## Pseudomonas aeruginosa gcvT (Aminomethyltransferase) [Q9HTX5]

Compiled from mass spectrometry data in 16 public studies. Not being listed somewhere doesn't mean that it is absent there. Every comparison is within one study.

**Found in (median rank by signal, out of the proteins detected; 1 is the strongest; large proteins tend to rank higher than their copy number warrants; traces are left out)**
- cultured cells  #500 of 2800 (12 studies, middle half 410 to 670)
- cultured cells (Pseudomonas aeruginosa with Pseudomonas phage phiKZ)  #870 of 3000 (2 studies, 740 to 1000)
- cultured cells (Pseudomonas aeruginosa with Pseudomonas phage WCHPA-P1)  #960 of 3400 (1 study)
- intracellular in epithelial cells (Pseudomonas aeruginosa with Homo sapiens)  #1100 of 4200 (1 study)

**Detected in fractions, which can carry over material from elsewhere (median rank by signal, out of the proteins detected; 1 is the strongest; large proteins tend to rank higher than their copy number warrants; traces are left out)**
- cultured cells, soluble fraction  #430 of 2200 (1 study)
- cultured cells, membranes  #760 of 3600 (1 study)

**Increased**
- hydrogen peroxide (2 h) vs untreated 2 h control [Pseudomonas aeruginosa clinical isolate LESB58 grown in cation-adjusted Mueller-Hinton broth]: 1.5× (n=4)
- oxaborole-resistant mutant 5 vs wild type [Pseudomonas aeruginosa cultured in LB medium to early stationary phase]: 1.5× (n=4)
- oxaborole-resistant mutant 7 vs wild type [Pseudomonas aeruginosa cultured in LB medium to early stationary phase]: 1.6× (n=4)
- oxaborole-resistant mutant 11 vs wild type [Pseudomonas aeruginosa cultured in LB medium to early stationary phase]: 1.6× (n=4)

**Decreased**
- carbenicillin (4 h) vs untreated 4 h control [Pseudomonas aeruginosa clinical isolate LESB58 grown in cation-adjusted Mueller-Hinton broth]: 1.8× (n=4)